# Danio rerio rpl13 Large ribosomal subunit protein eL13

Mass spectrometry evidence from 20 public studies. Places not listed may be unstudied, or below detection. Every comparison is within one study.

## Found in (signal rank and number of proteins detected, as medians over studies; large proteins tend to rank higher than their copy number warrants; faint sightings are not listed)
embryo — no. 91 of 3800 (3 studies, 34 to 180)
larval trunk — no. 140 of 5700 (1 study)
endothelial cells — no. 110 of 2000 (1 study)
liver — no. 150 of 3000 (2 studies, 65 to 230)
PAC2 cells — no. 370 of 6400 (1 study)
retina — no. 170 of 1300 (1 study)
larva — no. 250 of 1300 (3 studies, 140 to 660)
atrium — no. 550 of 5300 (1 study)
brain — no. 230 of 800 (1 study)
ventricle — no. 610 of 5000 (1 study)
testis — no. 430 of 1100 (1 study)
eye — no. 580 of 1700 (2 studies, 380 to 790)
sperm — no. 1000 of 4700 (1 study)
telencephalon — no. 420 of 700 (1 study)
heart atrium — no. 560 of 830 (1 study)

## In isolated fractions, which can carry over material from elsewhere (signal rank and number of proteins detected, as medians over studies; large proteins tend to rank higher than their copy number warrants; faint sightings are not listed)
lens, cortex — no. 240 of 1600 (1 study)

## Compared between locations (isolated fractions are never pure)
lens of adult wild-type AB zebrafish; lens nucleus vs lens cortex: 2.7× lower (n=3)